PLEOSDRAFT_1052034 (Nascent polypeptide-associated complex subunit alpha), Pleurotus ostreatus

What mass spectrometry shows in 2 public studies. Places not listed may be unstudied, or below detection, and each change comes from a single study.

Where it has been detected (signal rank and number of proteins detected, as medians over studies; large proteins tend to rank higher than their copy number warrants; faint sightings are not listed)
• cultured cells: no. 190 of 3500 (2 studies, 180 to 210)

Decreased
• xylose only vs glucose only as carbon source [Pleurotus ostreatus mycelium grown in submerged culture]: 1.8-fold (n=2)
• 30% glucose/70% xylose vs glucose only as carbon source [Pleurotus ostreatus mycelium grown in submerged culture]: 1.5-fold (n=2)